== Slit1, Slit homolog 1 protein in Rattus norvegicus ==

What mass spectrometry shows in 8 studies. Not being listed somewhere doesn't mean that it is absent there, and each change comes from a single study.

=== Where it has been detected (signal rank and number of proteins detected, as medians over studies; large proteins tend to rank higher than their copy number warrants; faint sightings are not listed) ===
neurointermediate lobe of pituitary — rank 2000 of 7400 (2 studies, 1900 to 2200)
frontal cortex — rank 2000 of 6700 (1 study)
cortical neurons — rank 2400 of 4700 (1 study)
atrial cardiomyocytes — rank 2600 of 4400 (1 study)
INS-1E cells — rank 4300 of 10000 (1 study)

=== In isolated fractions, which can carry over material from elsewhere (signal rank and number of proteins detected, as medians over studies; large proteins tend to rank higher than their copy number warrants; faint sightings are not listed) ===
cortical neurons, cell surface — rank 210 of 830 (1 study)
frontal cortex, synaptosomes — rank 1500 of 6700 (1 study)
INS-1E cells, nucleus — rank 2100 of 9300 (1 study)

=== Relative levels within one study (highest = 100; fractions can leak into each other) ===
fractions of INS-1E cells: nucleus 100, membranes 48, whole 28, cytoplasm 5

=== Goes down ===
thapsigargin 200 nM (16 h) vs untreated [rat INS-1E insulinoma cells]: 2.1x (n=2)
thapsigargin 200 nM (24 h) vs untreated [rat INS-1E insulinoma cells]: 2.1x (n=2)

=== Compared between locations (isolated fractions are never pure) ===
cytoplasm vs total lysate [Rattus norvegicus INS-1E cells]: 7.6x lower (n=3)
nucleus vs total lysate [Rattus norvegicus INS-1E cells]: 3.4x higher (n=3)